== Chlamydomonas reinhardtii CYN19-2 Peptidyl-prolyl cis-trans isomerase ==

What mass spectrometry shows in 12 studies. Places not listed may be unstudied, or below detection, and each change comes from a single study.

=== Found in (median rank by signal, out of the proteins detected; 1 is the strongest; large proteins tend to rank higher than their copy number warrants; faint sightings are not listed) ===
cultured cells  no. 180 of 1900 (9 studies, middle half 110 to 270)

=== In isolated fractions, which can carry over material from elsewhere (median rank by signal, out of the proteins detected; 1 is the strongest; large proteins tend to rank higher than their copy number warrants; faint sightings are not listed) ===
cultured cells, culture medium  no. 8 of 690 (1 study)
cilia  no. 18 of 940 (1 study)
flagella, membrane and matrix  no. 64 of 560 (1 study)
cultured cells, extracellular vesicles  no. 150 of 1400 (1 study)